3,4-Dihydroxymandelic acid

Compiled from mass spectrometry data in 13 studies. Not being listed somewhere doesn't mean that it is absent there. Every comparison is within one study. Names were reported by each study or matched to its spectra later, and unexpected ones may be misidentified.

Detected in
- urine (Homo sapiens)  3 studies
- feces (Homo sapiens)  2 studies
- blood serum (Homo sapiens)  2 studies
- melanoma cells (Homo sapiens)  1 study
- blood plasma (Homo sapiens)  1 study
- liver (Mus musculus)  1 study
- cecal contents (Mus musculus with Anaerostipes sp.)  1 study
- cecal contents (Mus musculus with Citrobacter portucalensis)  1 study
- feces (Mus musculus with Anaerostipes sp.)  1 study
- feces (Mus musculus with Citrobacter portucalensis)  1 study
- blood serum (Mus musculus with Citrobacter portucalensis)  1 study
- urine (Mus musculus with Anaerostipes sp.)  1 study
- urine (Mus musculus with Citrobacter portucalensis)  1 study
- cerebral cortex (Rattus norvegicus)  1 study
- liver (Sus scrofa)  1 study

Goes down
- Citrobacter portucalensis mono-colonization vs germ-free [feces of adult male Swiss Webster mice]: 1.8× (n=8)